== Ig-like domain-containing protein (F1STC2) in Sus scrofa ==

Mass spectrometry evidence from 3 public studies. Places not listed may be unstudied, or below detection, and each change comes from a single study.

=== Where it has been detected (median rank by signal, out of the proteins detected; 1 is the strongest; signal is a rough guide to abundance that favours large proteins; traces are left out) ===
cerebrospinal fluid — #350 of 740 (1 study)

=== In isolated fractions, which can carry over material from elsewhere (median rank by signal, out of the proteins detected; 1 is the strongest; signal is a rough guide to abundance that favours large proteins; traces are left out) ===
blood plasma, depleted of abundant proteins — #92 of 1100 (1 study)

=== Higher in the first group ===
backfat of Ningxiang barrow pigs | 360 days vs 60 days of age | 2.3× (n=3)